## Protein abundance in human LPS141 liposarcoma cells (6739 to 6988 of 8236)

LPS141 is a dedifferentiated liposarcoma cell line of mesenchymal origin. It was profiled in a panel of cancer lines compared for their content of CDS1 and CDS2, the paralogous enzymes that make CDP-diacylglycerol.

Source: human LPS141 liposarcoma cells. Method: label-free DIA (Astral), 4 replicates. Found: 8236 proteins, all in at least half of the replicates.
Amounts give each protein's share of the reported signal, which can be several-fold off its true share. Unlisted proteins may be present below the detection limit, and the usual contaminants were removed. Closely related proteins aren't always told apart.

- STIM2 [Q9P246] | 3.5 ppm
- FBXO21 [O94952] | 3.5 ppm
- HSPG2 [P98160] | 3.5 ppm
- HROB [Q8N3J3] | 3.4 ppm
- ALKBH4 [Q9NXW9] | 3.4 ppm
- IL6ST [P40189] | 3.4 ppm
- MEF2D [Q14814] | 3.4 ppm
- HSD17B7 [P56937] | 3.4 ppm, seen in 3 of 4
- GID8 [Q9NWU2] | 3.4 ppm
- MMADHC [Q9H3L0] | 3.4 ppm
- APPBP2 [Q92624] | 3.4 ppm, seen in 3 of 4
- SYK [P43405] | 3.4 ppm, seen in 3 of 4
- CROT [Q9UKG9] | 3.4 ppm
- FAM171A1 [Q5VUB5] | 3.4 ppm
- STK11 [Q15831] | 3.4 ppm
- EPC1 [Q9H2F5] | 3.4 ppm
- TINAGL1 [Q9GZM7] | 3.4 ppm
- TMEM185B [Q9H7F4] | 3.4 ppm, seen in 3 of 4
- AGTPBP1 [Q9UPW5] | 3.4 ppm
- MIER3 [Q7Z3K6] | 3.4 ppm
- CLDN1 [O95832] | 3.4 ppm
- RMI1 [Q9H9A7] | 3.4 ppm
- SIX4 [Q9UIU6] | 3.4 ppm
- PI4K2B [Q8TCG2] | 3.4 ppm
- ZNF8 [P17098] | 3.4 ppm, seen in 2 of 4
- SCAPER [Q9BY12] | 3.4 ppm
- VAMP4 [O75379] | 3.4 ppm, seen in 3 of 4
- AP1S3 [Q96PC3] | 3.4 ppm
- CNIH3 [Q8TBE1] | 3.4 ppm
- AIRIM [Q9NX04] | 3.4 ppm
- AEN [Q8WTP8] | 3.4 ppm
- CSPG4 [Q6UVK1] | 3.4 ppm
- CDKN2C [P42773] | 3.4 ppm
- SLC17A5 [Q9NRA2] | 3.4 ppm
- TBCK [Q8TEA7] | 3.4 ppm
- RGPD8/RGPD5 [O14715] | 3.3 ppm
- MAST2 [Q6P0Q8] | 3.3 ppm
- MINK1 [Q8N4C8] | 3.3 ppm
- SMDT1 [Q9H4I9] | 3.3 ppm
- STK32C [Q86UX6] | 3.3 ppm
- CAMKK2 [Q96RR4] | 3.3 ppm
- JMY [Q8N9B5] | 3.3 ppm
- EXT1 [Q16394] | 3.3 ppm
- DGKD [Q16760] | 3.3 ppm, seen in 3 of 4
- SPNS1 [Q9H2V7] | 3.3 ppm
- GAMT [Q14353] | 3.3 ppm, seen in 2 of 4
- TMCO3 [Q6UWJ1] | 3.3 ppm
- ANKRD26 [Q9UPS8] | 3.3 ppm
- SIAE [Q9HAT2] | 3.3 ppm
- ZNF511 [Q8NB15] | 3.3 ppm
- MOCS1 [Q9NZB8] | 3.3 ppm, seen in 3 of 4
- TAF3 [Q5VWG9] | 3.3 ppm
- GZF1 [Q9H116] | 3.3 ppm
- ZFYVE1 [Q9HBF4] | 3.3 ppm
- KANSL1 [Q7Z3B3] | 3.3 ppm
- FIZ1 [Q96SL8] | 3.3 ppm
- RAB28 [P51157] | 3.3 ppm, seen in 3 of 4
- SPRY2 [O43597] | 3.3 ppm
- TIMP3 [P35625] | 3.3 ppm, seen in 3 of 4
- RGS3 [P49796] | 3.3 ppm
- IL1RAP [Q9NPH3] | 3.3 ppm, seen in 2 of 4
- YAE1 [Q9NRH1] | 3.3 ppm
- CDCA7 [Q9BWT1] | 3.3 ppm
- TTF1 [Q15361] | 3.3 ppm
- PANK2 [Q9BZ23] | 3.3 ppm
- TMEM222 [Q9H0R3] | 3.3 ppm
- MMAA [Q8IVH4] | 3.3 ppm, seen in 3 of 4
- MLLT10 [P55197] | 3.3 ppm
- ARHGAP19 [Q14CB8] | 3.3 ppm
- PPM1H [Q9ULR3] | 3.3 ppm
- PEX19 [P40855] | 3.2 ppm
- NHLRC3 [Q5JS37] | 3.2 ppm
- SECISBP2L [Q93073] | 3.2 ppm
- TAF8 [Q7Z7C8] | 3.2 ppm
- YAF2 [Q8IY57] | 3.2 ppm
- CLK4 [Q9HAZ1] | 3.2 ppm
- MROH1 [Q8NDA8] | 3.2 ppm
- EMC9 [Q9Y3B6] | 3.2 ppm
- DHX32 [Q7L7V1] | 3.2 ppm
- PLPP3 [O14495] | 3.2 ppm
- GAS2L1 [Q99501] | 3.2 ppm
- PXDC1 [Q5TGL8] | 3.2 ppm
- TNS1 [Q9HBL0] | 3.2 ppm
- E2F6 [O75461] | 3.2 ppm
- CAMKK1 [Q8N5S9] | 3.2 ppm
- GSTM2 [P28161] | 3.2 ppm
- XYLT1 [Q86Y38] | 3.2 ppm, seen in 2 of 4
- TGIF1 [Q15583] | 3.2 ppm, seen in 2 of 4
- CEP128 [Q6ZU80] | 3.2 ppm
- ANKRD27 [Q96NW4] | 3.2 ppm
- TINF2 [Q9BSI4] | 3.2 ppm, seen in 3 of 4
- METTL18 [O95568] | 3.2 ppm
- COQ8A [Q8NI60] | 3.2 ppm, seen in 3 of 4
- HOMER1 [Q86YM7] | 3.2 ppm
- CRPPA [A4D126] | 3.2 ppm
- ANTXR1 [Q9H6X2] | 3.2 ppm
- PTOV1 [Q86YD1] | 3.2 ppm
- GRIP1 [Q9Y3R0] | 3.2 ppm
- RUFY3 [Q7L099] | 3.2 ppm
- LIPE [Q05469] | 3.2 ppm
- STIL [Q15468] | 3.2 ppm
- CNOT6L [Q96LI5] | 3.2 ppm
- CDCA7L [Q96GN5] | 3.2 ppm, seen in 3 of 4
- BRWD1 [Q9NSI6] | 3.2 ppm
- TOMM40L [Q969M1] | 3.2 ppm
- DLC1 [Q96QB1] | 3.2 ppm
- MAN2B2 [Q9Y2E5] | 3.2 ppm
- OTULINL [Q9NUU6] | 3.2 ppm, seen in 3 of 4
- WDR24 [Q96S15] | 3.2 ppm
- SPRYD3 [Q8NCJ5] | 3.1 ppm
- SLC27A5 [Q9Y2P5] | 3.1 ppm, seen in 2 of 4
- CRTC1 [Q6UUV9] | 3.1 ppm
- DCUN1D4 [Q92564] | 3.1 ppm
- ALMS1 [Q8TCU4] | 3.1 ppm
- GNPTG [Q9UJJ9] | 3.1 ppm
- ANKRD12 [Q6UB98] | 3.1 ppm, seen in 2 of 4
- HBEGF [Q99075] | 3.1 ppm, seen in 3 of 4
- STK33 [Q9BYT3] | 3.1 ppm
- HASPIN [Q8TF76] | 3.1 ppm
- RRAD [P55042] | 3.1 ppm, seen in 3 of 4
- SEL1L3 [Q68CR1] | 3.1 ppm
- TADA1 [Q96BN2] | 3.1 ppm
- PLEKHA3 [Q9HB20] | 3.1 ppm
- FAM98C [Q17RN3] | 3.1 ppm
- ZDHHC3 [Q9NYG2] | 3.1 ppm
- CENPT [Q96BT3] | 3.1 ppm
- DIP2A [Q14689] | 3.1 ppm
- GON7 [Q9BXV9] | 3.1 ppm
- TYSND1 [Q2T9J0] | 3.1 ppm, seen in 3 of 4
- GBP3 [Q9H0R5] | 3.1 ppm, seen in 3 of 4
- ZNF618 [Q5T7W0] | 3.1 ppm
- RARA [P10276] | 3.1 ppm
- CDH13 [P55290] | 3.1 ppm, seen in 3 of 4
- RBPMS [Q93062] | 3.1 ppm
- RNF34 [Q969K3] | 3.1 ppm
- FANCA [O15360] | 3.1 ppm
- NFIX [Q14938] | 3.1 ppm
- RGP1 [Q92546] | 3.1 ppm
- POT1 [Q9NUX5] | 3.1 ppm
- G6PC3 [Q9BUM1] | 3.1 ppm
- CASTOR1 [Q8WTX7] | 3.1 ppm, seen in 3 of 4
- ZNF444 [Q8N0Y2] | 3.1 ppm
- FAM234B [A2RU67] | 3.1 ppm
- CHD6 [Q8TD26] | 3.1 ppm
- KIF18A [Q8NI77] | 3.1 ppm
- GPCPD1 [Q9NPB8] | 3.1 ppm, seen in 3 of 4
- ZDHHC20 [Q5W0Z9] | 3 ppm
- DAB2IP [Q5VWQ8] | 3 ppm
- POM121/POM121C [Q96HA1] | 3 ppm
- AFAP1L2 [Q8N4X5] | 3 ppm
- RWDD2B [P57060] | 3 ppm
- DDX12P/DDX11/DDX11L8 [Q92771] | 3 ppm
- RBP1 [P09455] | 3 ppm, seen in 3 of 4
- SLCO4A1 [Q96BD0] | 3 ppm
- CDKN1B [P46527] | 3 ppm, seen in 3 of 4
- LPGAT1 [Q92604] | 3 ppm
- NADSYN1 [Q6IA69] | 3 ppm
- AGPAT2 [O15120] | 3 ppm
- TECPR2 [O15040] | 3 ppm
- CLK2 [P49760] | 3 ppm
- SNRNP48 [Q6IEG0] | 3 ppm
- GARRE1 [O15063] | 3 ppm
- TBC1D1 [Q86TI0] | 3 ppm
- PTPN21 [Q16825] | 3 ppm
- PAFAH2 [Q99487] | 3 ppm
- MANBA [O00462] | 3 ppm
- KSR1 [Q8IVT5] | 3 ppm, seen in 2 of 4
- MEX3D [Q86XN8] | 3 ppm
- TNRC6A [Q8NDV7] | 3 ppm
- TOR3A [Q9H497] | 3 ppm
- RBM47 [A0AV96] | 3 ppm
- PITPNC1 [Q9UKF7] | 3 ppm
- UBAP1 [Q9NZ09] | 3 ppm
- PAG1 [Q9NWQ8] | 3 ppm
- RELB [Q01201] | 3 ppm
- TRDMT1 [O14717] | 3 ppm
- TMEM63A [O94886] | 3 ppm
- ARMCX5 [Q6P1M9] | 3 ppm
- TVP23C/TVP23B [Q96ET8] | 3 ppm
- SH3BGRL2 [Q9UJC5] | 3 ppm, seen in 3 of 4
- PLCL2 [Q9UPR0] | 2.9 ppm
- MED13 [Q9UHV7] | 2.9 ppm
- ATAD2B [Q9ULI0] | 2.9 ppm
- EME1 [Q96AY2] | 2.9 ppm
- ATP9A [O75110] | 2.9 ppm
- MAPDA [Q6DHV7] | 2.9 ppm
- AKR1B10 [O60218] | 2.9 ppm, seen in 2 of 4
- MAPK7 [Q13164] | 2.9 ppm
- DIS3L [Q8TF46] | 2.9 ppm
- GTF2H2C [Q6P1K8] | 2.9 ppm, seen in 3 of 4
- XPA [P23025] | 2.9 ppm
- GEN1 [Q17RS7] | 2.9 ppm
- NHS [Q6T4R5] | 2.9 ppm, seen in 3 of 4
- ZSCAN26 [Q16670] | 2.9 ppm
- LZTR1 [Q8N653] | 2.9 ppm
- CHPF [Q8IZ52] | 2.9 ppm
- NUBPL [Q8TB37] | 2.9 ppm
- RHOBTB3 [O94955] | 2.9 ppm
- CMC4 [P56277] | 2.9 ppm
- PIGX [Q8TBF5] | 2.9 ppm, seen in 2 of 4
- IMPA2 [O14732] | 2.9 ppm
- EXOC3L2 [Q2M3D2] | 2.9 ppm
- PHC1 [P78364] | 2.9 ppm
- MTSS2 [Q765P7] | 2.9 ppm
- ARID5B [Q14865] | 2.9 ppm
- NRG1 [Q02297] | 2.9 ppm
- PRKCE [Q02156] | 2.9 ppm
- MEGF8 [Q7Z7M0] | 2.9 ppm
- APH1A [Q96BI3] | 2.9 ppm
- CEBPZOS [A8MTT3] | 2.9 ppm
- GID4 [Q8IVV7] | 2.9 ppm
- PHF19 [Q5T6S3] | 2.9 ppm, seen in 2 of 4
- PLEKHG4 [Q58EX7] | 2.9 ppm
- BCL2 [P10415] | 2.9 ppm
- VMA22 [Q96NT0] | 2.9 ppm, seen in 3 of 4
- GATA6 [Q92908] | 2.9 ppm, seen in 3 of 4
- KDM5B [Q9UGL1] | 2.9 ppm
- BTBD1 [Q9H0C5] | 2.9 ppm
- EID1 [Q9Y6B2] | 2.9 ppm
- SCARF2 [Q96GP6] | 2.9 ppm
- DCAF16 [Q9NXF7] | 2.9 ppm, seen in 2 of 4
- APLF [Q8IW19] | 2.9 ppm
- SLC35B1 [P78383] | 2.9 ppm
- RIGI [O95786] | 2.9 ppm
- TASP1 [Q9H6P5] | 2.9 ppm
- SNX29 [Q8TEQ0] | 2.9 ppm
- CADM4 [Q8NFZ8] | 2.9 ppm
- DVL1/DVL1P1 [O14640] | 2.9 ppm
- ST3GAL4 [Q11206] | 2.8 ppm
- TLCD4 [Q96MV1] | 2.8 ppm, seen in 3 of 4
- NAT14 [Q8WUY8] | 2.8 ppm, seen in 2 of 4
- LRP10 [Q7Z4F1] | 2.8 ppm
- DCAF4 [Q8WV16] | 2.8 ppm
- SMCR8 [Q8TEV9] | 2.8 ppm
- ERBB2 [P04626] | 2.8 ppm
- RIC8B [Q9NVN3] | 2.8 ppm, seen in 3 of 4
- MEA1 [Q16626] | 2.8 ppm, seen in 3 of 4
- SORBS1 [Q9BX66] | 2.8 ppm
- GHDC [Q8N2G8] | 2.8 ppm
- ZDHHC6 [Q9H6R6] | 2.8 ppm
- ATF6B [Q99941] | 2.8 ppm
- TBL1X [O60907] | 2.8 ppm
- BANP [Q8N9N5] | 2.8 ppm
- MBD1 [Q9UIS9] | 2.8 ppm, seen in 3 of 4
- ACADS [P16219] | 2.8 ppm
- TRPC4AP [Q8TEL6] | 2.8 ppm
- RPS6KA6 [Q9UK32] | 2.8 ppm
- DENND5B [Q6ZUT9] | 2.8 ppm
- ARHGAP21 [Q5T5U3] | 2.8 ppm
- FAAP100 [Q0VG06] | 2.8 ppm